**XP_020930619.1, nucleolin isoform X2, Sus scrofa**

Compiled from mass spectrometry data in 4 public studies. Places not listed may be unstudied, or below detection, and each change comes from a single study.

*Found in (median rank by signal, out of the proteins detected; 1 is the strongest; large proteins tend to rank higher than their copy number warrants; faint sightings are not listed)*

muscle satellite cells  rank 170 of 2700 (1 study)
skeletal muscle (thigh)  rank 290 of 1700 (1 study)
skeletal muscle (upper arm)  rank 320 of 1600 (1 study)
skeletal muscle  rank 350 of 1800 (2 studies, 310 to 380)
heart  rank 360 of 1700 (1 study)
mandibular alveolar bone  rank 230 of 400 (1 study)
maxillary alveolar bone  rank 300 of 430 (1 study)
biceps femoris muscle  rank 610 of 910 (1 study)